== Oryza sativa LOC_Os03g22180 – 60S ribosomal protein L18, putative, expressed ==

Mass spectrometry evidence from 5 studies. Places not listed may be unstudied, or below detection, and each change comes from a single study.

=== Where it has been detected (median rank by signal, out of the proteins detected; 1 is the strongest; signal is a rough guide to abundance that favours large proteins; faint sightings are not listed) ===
  leaf (Oryza sativa with Magnaporthe oryzae) — no. 320 of 2300 (1 study)
  leaf — no. 780 of 2900 (3 studies, 550 to 780)
  seedling — no. 1300 of 4200 (1 study)
  shoot (Oryza sativa with Rhizoctonia solani) — no. 1400 of 4300 (1 study)
  shoot — no. 1500 of 4300 (1 study)

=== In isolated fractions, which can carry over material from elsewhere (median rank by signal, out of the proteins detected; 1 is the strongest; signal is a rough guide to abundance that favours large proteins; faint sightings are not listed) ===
  shoot, extracellular vesicles — no. 210 of 3900 (1 study)
  shoot, extracellular vesicles (Oryza sativa with Rhizoctonia solani) — no. 220 of 3300 (1 study)